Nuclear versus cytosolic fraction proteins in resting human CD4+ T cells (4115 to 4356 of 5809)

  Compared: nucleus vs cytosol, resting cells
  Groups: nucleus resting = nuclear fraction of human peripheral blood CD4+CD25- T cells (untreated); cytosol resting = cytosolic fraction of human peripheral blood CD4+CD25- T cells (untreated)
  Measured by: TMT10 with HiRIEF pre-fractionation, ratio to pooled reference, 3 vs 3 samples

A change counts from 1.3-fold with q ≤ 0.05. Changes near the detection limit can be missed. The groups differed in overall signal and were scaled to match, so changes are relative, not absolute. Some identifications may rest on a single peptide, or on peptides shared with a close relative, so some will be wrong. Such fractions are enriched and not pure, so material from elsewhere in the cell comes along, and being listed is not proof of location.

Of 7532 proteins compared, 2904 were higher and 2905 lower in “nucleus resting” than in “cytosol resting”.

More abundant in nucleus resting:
  PIGK, GPI-anchor transamidase	2x, 3/3 agree
  NSUN3, tRNA (cytosine(34)-C(5))-methyltransferase, mitochondrial	2x, 3/3 agree
  NOA1, Nitric oxide-associated protein 1	2x, 3/3 agree
  ACSF2, acyl-CoA synthetase family member 2	2x, 3/3 agree
  PREB, Guanine nucleotide-exchange factor SEC12	2x, 3/3 agree
  BCKDHA, 2-oxoisovalerate dehydrogenase subunit alpha, mitochondrial	2x, 3/3 agree
  PHF10, PHD finger protein 10	2x, 3/3 agree
  NDUFV1, NADH dehydrogenase [ubiquinone] flavoprotein 1, mitochondrial	2x, 3/3 agree
  ZNF653, Zinc finger protein 653	2x, 2/2 agree
  SLC25A40, Mitochondrial glutathione transporter SLC25A40	2x, 3/3 agree
  B4GAT1, Beta-1,4-glucuronyltransferase 1	2x, 2/2 agree
  TMEM97, transmembrane protein 97	2x, 3/3 agree
  ZMPSTE24, CAAX prenyl protease 1 homolog	2x, 3/3 agree
  TRMU, tRNA 5-methylaminomethyl-2-thiouridylate methyltransferase	2x, 3/3 agree
  OTULINL, Inactive ubiquitin thioesterase OTULINL	2x, 3/3 agree
  PGAM5, Serine/threonine-protein phosphatase PGAM5, mitochondrial	2x, 3/3 agree
  ZDHHC6, Palmitoyltransferase ZDHHC6	2x, 3/3 agree
  DMAC2L, ATP synthase subunit s, mitochondrial	2x, 3/3 agree
  TCIRG1, V-type proton ATPase 116 kDa subunit a 3	2x, 3/3 agree
  RPN2, Dolichyl-diphosphooligosaccharide--protein glycosyltransferase subunit 2	2x, 3/3 agree
  SPN, Leukosialin	2x, 3/3 agree
  TRIM24, Transcription intermediary factor 1-alpha	2x, 3/3 agree
  ERLIN2, ER lipid raft associated 2	2x, 3/3 agree
  MED18, Mediator of RNA polymerase II transcription subunit 18	2x, 3/3 agree
  MRPL44, Large ribosomal subunit protein mL44	2x, 3/3 agree
  TMX4, Thioredoxin-related transmembrane protein 4	2x, 3/3 agree
  PHB1, Prohibitin 1	2x, 3/3 agree
  CDS2, Phosphatidate cytidylyltransferase 2	2x, 3/3 agree
  CKAP5, Cytoskeleton-associated protein 5	2x, 3/3 agree
  CNTROB, Centrobin	2x, 3/3 agree
  TMOD2, Tropomodulin-2	2x, 3/3 agree
  MRM2, rRNA methyltransferase 2, mitochondrial	2x, 3/3 agree
  TMEM70, Transmembrane protein 70, mitochondrial	1.9x, 3/3 agree
  ATP6V0D1, V-type proton ATPase subunit d 1	1.9x, 3/3 agree
  SEC22B, Vesicle-trafficking protein SEC22b	1.9x, 3/3 agree
  ABCB7, Iron-sulfur clusters transporter ABCB7, mitochondrial	1.9x, 3/3 agree
  RAVER1, ribonucleoprotein, PTB binding 1	1.9x, 3/3 agree
  ATP2A2, Sarcoplasmic/endoplasmic reticulum calcium ATPase 2	1.9x, 3/3 agree
  SRSF11, Serine/arginine-rich splicing factor 11	1.9x, 3/3 agree
  ALG5, Dolichyl-phosphate beta-glucosyltransferase	1.9x, 3/3 agree
  ACP6, Lysophosphatidic acid phosphatase type 6	1.9x, 3/3 agree
  ALDH1B1, Aldehyde dehydrogenase X, mitochondrial	1.9x, 3/3 agree
  TMEM38B, transmembrane protein 38B	1.9x, 2/2 agree
  AKAP8L, A-kinase anchor protein 8-like	1.9x, 3/3 agree
  COQ5, 2-methoxy-6-polyprenyl-1,4-benzoquinol methylase, mitochondrial	1.9x, 3/3 agree
  LY75, Lymphocyte antigen 75	1.9x, 3/3 agree
  CCAR2, Cell cycle and apoptosis regulator protein 2	1.9x, 3/3 agree
  MAGOH, Protein mago nashi homolog	1.9x, 3/3 agree
  BCKDHB, 2-oxoisovalerate dehydrogenase subunit beta, mitochondrial	1.9x, 3/3 agree
  APOL6, Apolipoprotein L6	1.9x, 3/3 agree
  CWF19L2, CWF19-like protein 2	1.9x, 3/3 agree
  TMED3, Transmembrane emp24 domain-containing protein 3	1.9x, 3/3 agree
  OSTM1, osteopetrosis associated transmembrane protein 1	1.9x, 2/2 agree
  TMEM231, transmembrane protein 231	1.9x, 2/2 agree
  SCO1, SCO1 cytochrome c oxidase assembly protein	1.9x, 3/3 agree
  MLEC, Malectin	1.9x, 3/3 agree
  FAM78A, Protein FAM78A	1.9x, 3/3 agree
  SDF2, Stromal cell-derived factor 2	1.9x, 3/3 agree
  TRMT10C, tRNA methyltransferase 10 homolog C	1.9x, 3/3 agree
  ITPR2, Inositol 1,4,5-trisphosphate-gated calcium channel ITPR2	1.9x, 3/3 agree
  CIC, capicua transcriptional repressor	1.9x, 3/3 agree
  HNRNPLL, heterogeneous nuclear ribonucleoprotein L like	1.9x, 3/3 agree
  PLAUR, Urokinase plasminogen activator surface receptor	1.9x, 3/3 agree
  EARS2, glutamyl-tRNA synthetase 2, mitochondrial	1.9x, 3/3 agree
  MRPL3, Large ribosomal subunit protein uL3m	1.9x, 3/3 agree
  UXS1, UDP-glucuronic acid decarboxylase 1	1.9x, 3/3 agree
  SDHA, Succinate dehydrogenase [ubiquinone] flavoprotein subunit, mitochondrial	1.9x, 3/3 agree
  GOLM2, Protein GOLM2	1.9x, 3/3 agree
  LDAH, Lipid droplet-associated hydrolase	1.9x, 3/3 agree
  TIMM8A, Mitochondrial import inner membrane translocase subunit Tim8 A	1.9x, 3/3 agree
  SNRPD1, Small nuclear ribonucleoprotein Sm D1	1.9x, 3/3 agree
  HSPD1, 60 kDa heat shock protein, mitochondrial	1.9x, 3/3 agree
  FBXL20, F-box/LRR-repeat protein 20	1.9x, 3/3 agree
  ATL3, Atlastin-3	1.9x, 3/3 agree
  STX11, Syntaxin-11	1.9x, 3/3 agree
  VARS2, valyl-tRNA synthetase 2, mitochondrial	1.9x, 3/3 agree
  WDR59, GATOR2 complex protein WDR59	1.9x, 3/3 agree
  S100A9, Protein S100-A9	1.9x, 3/3 agree
  NELFE, Negative elongation factor E	1.9x, 3/3 agree
  TAGLN, transgelin	1.9x, 2/2 agree
  COX4I1, Cytochrome c oxidase subunit 4 isoform 1, mitochondrial	1.9x, 3/3 agree
  NEO1, Neogenin	1.9x, 3/3 agree
  PPIF, Peptidyl-prolyl cis-trans isomerase F, mitochondrial	1.9x, 3/3 agree
  TMEM55A, transmembrane protein 55A	1.9x, 3/3 agree
  MTERF3, Transcription termination factor 3, mitochondrial	1.9x, 3/3 agree
  COMTD1, Catechol O-methyltransferase domain-containing protein 1	1.9x, 3/3 agree
  HOMEZ, Homeobox and leucine zipper protein Homez	1.9x, 3/3 agree
  GNPAT, Dihydroxyacetone phosphate acyltransferase	1.9x, 3/3 agree
  TOP3A, DNA topoisomerase 3-alpha	1.9x, 3/3 agree
  ATL2, Atlastin-2	1.9x, 3/3 agree
  DNAJC11, DnaJ homolog subfamily C member 11	1.9x, 3/3 agree
  AZGP1, Zinc-alpha-2-glycoprotein	1.9x, 3/3 agree
  ACOX3, Peroxisomal acyl-coenzyme A oxidase 3	1.9x, 3/3 agree
  ACADVL, Very long-chain specific acyl-CoA dehydrogenase, mitochondrial	1.9x, 3/3 agree
  AGPAT3, 1-acyl-sn-glycerol-3-phosphate acyltransferase gamma	1.9x, 3/3 agree
  TBL1XR1, F-box-like/WD repeat-containing protein TBL1XR1	1.9x, 3/3 agree
  TOR3A, Torsin-3A	1.9x, 3/3 agree
  OGDH, 2-oxoglutarate dehydrogenase complex component E1	1.9x, 3/3 agree
  RETREG3, Reticulophagy regulator 3	1.9x, 3/3 agree
  TIMM8B, Mitochondrial import inner membrane translocase subunit Tim8 B	1.9x, 2/2 agree
  SEC11A, SEC11 homolog A, signal peptidase complex subunit	1.9x, 3/3 agree
  MRPL14, Large ribosomal subunit protein uL14m	1.9x, 3/3 agree
  HDHD5, Haloacid dehalogenase-like hydrolase domain-containing 5	1.9x, 3/3 agree
  FYN, Tyrosine-protein kinase Fyn	1.9x, 3/3 agree
  LAMTOR3, Ragulator complex protein LAMTOR3	1.9x, 3/3 agree
  USP22, Ubiquitin carboxyl-terminal hydrolase 22	1.9x, 3/3 agree
  FAM20B, Glycosaminoglycan xylosylkinase	1.9x, 3/3 agree
  MDFIC, MyoD family inhibitor domain containing	1.9x, 2/2 agree
  CLU, Clusterin	1.9x, 3/3 agree
  COA3, Cytochrome c oxidase assembly factor 3 homolog, mitochondrial	1.9x, 3/3 agree
  CEMIP2, Cell surface hyaluronidase CEMIP2	1.9x, 3/3 agree
  TM7SF2, transmembrane 7 superfamily member 2	1.9x, 3/3 agree
  DLD, Dihydrolipoyl dehydrogenase, mitochondrial	1.9x, 3/3 agree
  NPC1, NPC intracellular cholesterol transporter 1	1.9x, 3/3 agree
  ATP7A, ATPase copper transporting alpha	1.9x, 3/3 agree
  FAM210A, family with sequence similarity 210 member A	1.9x, 3/3 agree
  TMBIM6, transmembrane BAX inhibitor motif containing 6	1.9x, 3/3 agree
  SUGP1, SURP and G-patch domain-containing protein 1	1.9x, 3/3 agree
  ENSP00000475031.1	1.9x, 2/2 agree
  SERPINF1, Pigment epithelium-derived factor	1.9x, 3/3 agree
  MBOAT7, Membrane-bound acylglycerophosphatidylinositol O-acyltransferase MBOAT7	1.9x, 3/3 agree

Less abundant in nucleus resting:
  ARPC3, Actin-related protein 2/3 complex subunit 3	2.4x, 3/3 agree
  RPS6KB1, Ribosomal protein S6 kinase beta-1	2.4x, 3/3 agree
  EIF2AK4, eIF-2-alpha kinase GCN2	2.4x, 3/3 agree
  TUT7, Terminal uridylyltransferase 7	2.4x, 3/3 agree
  AP3B1, AP-3 complex subunit beta-1	2.4x, 3/3 agree
  WASHC2C, WASH complex subunit 2C	2.4x, 3/3 agree
  TRNT1, CCA tRNA nucleotidyltransferase 1, mitochondrial	2.4x, 3/3 agree
  VPS39, Vam6/Vps39-like protein	2.4x, 3/3 agree
  ARHGAP27, Rho GTPase activating protein 27	2.4x, 3/3 agree
  NT5C, 5'(3')-deoxyribonucleotidase, cytosolic type	2.4x, 3/3 agree
  DDHD2, Triacylglycerol hydrolase DDHD2	2.4x, 3/3 agree
  RPL19, ribosomal protein L19	2.4x, 3/3 agree
  CCDC97, Coiled-coil domain-containing protein 97	2.4x, 3/3 agree
  FBXO7, F-box only protein 7	2.4x, 3/3 agree
  CEP97, centrosomal protein 97	2.4x, 3/3 agree
  NUBP1, Cytosolic Fe-S cluster assembly factor NUBP1	2.4x, 3/3 agree
  MAPKAP1, Target of rapamycin complex 2 subunit MAPKAP1	2.4x, 3/3 agree
  RGL2, Ral guanine nucleotide dissociation stimulator-like 2	2.4x, 3/3 agree
  FKBP3, Peptidyl-prolyl cis-trans isomerase FKBP3	2.4x, 3/3 agree
  SNAPIN, SNARE-associated protein Snapin	2.4x, 3/3 agree
  ARFGAP3, ADP ribosylation factor GTPase activating protein 3	2.4x, 3/3 agree
  SCYL2, SCY1-like protein 2	2.4x, 3/3 agree
  STRADA, STE20-related kinase adapter protein alpha	2.4x, 3/3 agree
  DDX59, Probable ATP-dependent RNA helicase DDX59	2.4x, 3/3 agree
  RAN, GTP-binding nuclear protein Ran	2.4x, 3/3 agree
  EIF2S1, Eukaryotic translation initiation factor 2 subunit 1	2.4x, 3/3 agree
  AK6, Adenylate kinase isoenzyme 6	2.4x, 3/3 agree
  ARL2, ADP-ribosylation factor-like protein 2	2.4x, 3/3 agree
  PDLIM1, PDZ and LIM domain protein 1	2.4x, 3/3 agree
  BLOC1S2, Biogenesis of lysosome-related organelles complex 1 subunit 2	2.4x, 3/3 agree
  PIK3CG, Phosphatidylinositol 4,5-bisphosphate 3-kinase catalytic subunit gamma isoform	2.4x, 3/3 agree
  GSTT1, Glutathione S-transferase theta-1	2.4x, 3/3 agree
  PABPC4, poly(A) binding protein cytoplasmic 4	2.4x, 3/3 agree
  EEFSEC, Selenocysteine-specific elongation factor	2.4x, 3/3 agree
  UBQLN1, Ubiquilin-1	2.4x, 3/3 agree
  NEK7, Serine/threonine-protein kinase Nek7	2.4x, 3/3 agree
  ARAP3, Arf-GAP with Rho-GAP domain, ANK repeat and PH domain-containing protein 3	2.4x, 3/3 agree
  BIRC2, baculoviral IAP repeat containing 2	2.4x, 2/2 agree
  MYH10, Myosin-10	2.4x, 3/3 agree
  RPL13, Large ribosomal subunit protein eL13	2.4x, 3/3 agree
  MANBA, mannosidase beta	2.4x, 3/3 agree
  KATNAL2, katanin catalytic subunit A1 like 2	2.4x, 3/3 agree
  CDKN2C, Cyclin-dependent kinase 4 inhibitor C	2.4x, 3/3 agree
  UBAP1, Ubiquitin-associated protein 1	2.4x, 3/3 agree
  C15orf40, UPF0235 protein C15orf40	2.4x, 3/3 agree
  WASHC5, WASH complex subunit 5	2.4x, 3/3 agree
  METTL25, Probable methyltransferase-like protein 25	2.4x, 3/3 agree
  TRNAU1AP, tRNA selenocysteine 1-associated protein 1	2.4x, 3/3 agree
  GBF1, Golgi-specific brefeldin A-resistance guanine nucleotide exchange factor 1	2.4x, 3/3 agree
  EPN1, Epsin-1	2.4x, 3/3 agree
  HPS6, BLOC-2 complex member HPS6	2.4x, 3/3 agree
  RALGAPA1, Ral GTPase-activating protein subunit alpha-1	2.4x, 3/3 agree
  GARS1, Glycine--tRNA ligase	2.4x, 3/3 agree
  EML3, Echinoderm microtubule-associated protein-like 3	2.4x, 3/3 agree
  CNOT6L, CCR4-NOT transcription complex subunit 6-like	2.4x, 3/3 agree
  PUS10, tRNA pseudouridine synthase Pus10	2.4x, 3/3 agree
  PSMD14, 26S proteasome non-ATPase regulatory subunit 14	2.4x, 3/3 agree
  PRPS2, Ribose-phosphate pyrophosphokinase 2	2.4x, 3/3 agree
  RELB, Transcription factor RelB	2.4x, 3/3 agree
  DTD1, D-aminoacyl-tRNA deacylase 1	2.4x, 3/3 agree
  TSC1, Hamartin	2.4x, 3/3 agree
  OARD1, O-acyl-ADP-ribose deacylase 1	2.4x, 3/3 agree
  CLC, Galectin-10	2.4x, 3/3 agree
  FAM213B, family with sequence similarity 213 member B	2.4x, 3/3 agree
  WDR81, WD repeat domain 81	2.4x, 3/3 agree
  CORO7, Coronin-7	2.4x, 3/3 agree
  DNAJB2, DnaJ homolog subfamily B member 2	2.4x, 3/3 agree
  RPS19, Small ribosomal subunit protein eS19	2.4x, 3/3 agree
  MAP2K7, Dual specificity mitogen-activated protein kinase kinase 7	2.4x, 3/3 agree
  RPL28, Large ribosomal subunit protein eL28	2.4x, 3/3 agree
  RALGAPA2, Ral GTPase-activating protein subunit alpha-2	2.4x, 3/3 agree
  OGFOD1, Prolyl 3-hydroxylase OGFOD1	2.4x, 3/3 agree
  GNS, N-acetylglucosamine-6-sulfatase	2.4x, 3/3 agree
  HELB, helicase (DNA) B	2.4x, 3/3 agree
  GTF3A, Transcription factor IIIA	2.4x, 3/3 agree
  ANKHD1, ankyrin repeat and KH domain containing 1	2.4x, 3/3 agree
  RPL21, Large ribosomal subunit protein eL21	2.4x, 3/3 agree
  CD74, HLA class II histocompatibility antigen gamma chain	2.4x, 2/2 agree
  MSRA, Mitochondrial peptide methionine sulfoxide reductase	2.4x, 3/3 agree
  PRMT6, Protein arginine N-methyltransferase 6	2.4x, 2/2 agree
  TNPO2, Transportin-2	2.4x, 3/3 agree
  GNE, glucosamine (UDP-N-acetyl)-2-epimerase/N-acetylmannosamine kinase	2.4x, 3/3 agree
  ME1, NADP-dependent malic enzyme	2.3x, 3/3 agree
  LARP1, La-related protein 1	2.3x, 3/3 agree
  SEPSECS, O-phosphoseryl-tRNA(Sec) selenium transferase	2.3x, 3/3 agree
  ELP5, elongator acetyltransferase complex subunit 5	2.3x, 2/2 agree
  TRMT5, tRNA (guanine(37)-N(1))-methyltransferase	2.3x, 3/3 agree
  SIRT2, NAD-dependent protein deacetylase sirtuin-2	2.3x, 3/3 agree
  TCEA1, Transcription elongation factor A protein 1	2.3x, 3/3 agree
  LRRC14, Leucine-rich repeat-containing protein 14	2.3x, 3/3 agree
  TNKS1BP1, 182 kDa tankyrase-1-binding protein	2.3x, 3/3 agree
  AP1G1, AP-1 complex subunit gamma-1	2.3x, 3/3 agree
  SURF2, Surfeit locus protein 2	2.3x, 3/3 agree
  PSMB1, Proteasome subunit beta type-1	2.3x, 3/3 agree
  EIF2AK2, Interferon-induced, double-stranded RNA-activated protein kinase	2.3x, 3/3 agree
  SYNJ2, Synaptojanin-2	2.3x, 3/3 agree
  TAB3, TGF-beta-activated kinase 1 and MAP3K7-binding protein 3	2.3x, 3/3 agree
  WASF2, Actin-binding protein WASF2	2.3x, 3/3 agree
  COG8, Conserved oligomeric Golgi complex subunit 8	2.3x, 3/3 agree
  DEF6, Differentially expressed in FDCP 6 homolog	2.3x, 3/3 agree
  MAN2B2, mannosidase alpha class 2B member 2	2.3x, 3/3 agree
  NEDD9, Enhancer of filamentation 1	2.3x, 3/3 agree
  RPL7, Large ribosomal subunit protein uL30	2.3x, 3/3 agree
  SAR1B, Small COPII coat GTPase SAR1B	2.3x, 3/3 agree
  RDX, radixin	2.3x, 3/3 agree
  TCEAL1, Transcription elongation factor A protein-like 1	2.3x, 3/3 agree
  RNF114, ring finger protein 114	2.3x, 3/3 agree
  BSDC1, BSD domain-containing protein 1	2.3x, 3/3 agree
  NLRC3, NLR family CARD domain-containing protein 3	2.3x, 3/3 agree
  CLN5, ceroid-lipofuscinosis, neuronal 5	2.3x, 3/3 agree
  FAM206A, family with sequence similarity 206 member A	2.3x, 3/3 agree
  CTSL, Procathepsin L	2.3x, 3/3 agree
  COL6A1, Collagen alpha-1(VI) chain	2.3x, 2/2 agree
  DUSP23, Dual specificity protein phosphatase 23	2.3x, 3/3 agree
  REL, Proto-oncogene c-Rel	2.3x, 3/3 agree
  RO60, RNA-binding protein RO60	2.3x, 3/3 agree
  TBC1D23, TBC1 domain family member 23	2.3x, 3/3 agree
  MAP7D1, MAP7 domain-containing protein 1	2.3x, 3/3 agree
  TTC38, Tetratricopeptide repeat protein 38	2.3x, 3/3 agree
  TCEB2, transcription elongation factor B subunit 2	2.3x, 3/3 agree
  FBXO22, F-box only protein 22	2.3x, 3/3 agree